## Vibrio parahaemolyticus rluD – 23S rRNA pseudouridine(1911/1915/1917) synthase RluD

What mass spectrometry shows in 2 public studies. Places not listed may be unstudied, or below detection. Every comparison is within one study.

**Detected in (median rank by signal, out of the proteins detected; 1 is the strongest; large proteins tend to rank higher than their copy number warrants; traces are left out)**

  biofilm | rank 450 of 1600 (1 study)
  cultured cells | rank 710 of 2200 (1 study)

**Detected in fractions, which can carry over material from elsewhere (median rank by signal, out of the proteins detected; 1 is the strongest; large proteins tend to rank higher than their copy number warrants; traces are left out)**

  cultured cells, culture medium | rank 350 of 1200 (1 study)